## PP_3782, Carrier domain-containing protein, Pseudomonas putida

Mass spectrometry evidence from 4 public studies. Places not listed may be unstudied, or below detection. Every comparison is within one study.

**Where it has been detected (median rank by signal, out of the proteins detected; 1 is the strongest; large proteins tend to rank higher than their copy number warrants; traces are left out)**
cultured cells  #1100 of 2000 (4 studies, 660 to 1300)

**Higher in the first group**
Pseudomonas putida KT2440 cells; 50 uM PQQ vs DMSO, start-phase culture: 2.4-fold (n=4)

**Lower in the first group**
Pseudomonas putida KT2440 wild-type strain cultures; acetate vs glucose as carbon source: quantified only in WT glucose (n=3)
cells of engineered Pseudomonas putida KT2440 strains; evolved strain LSM1 vs parental strain JE3692, both in glucose minimal medium: 11-fold (n=4)
cells of engineered Pseudomonas putida KT2440 strains; evolved strain LSM1 vs parental strain JE3692, both in high sugar mixture medium: quantified only in Parental sugar mix (n=4)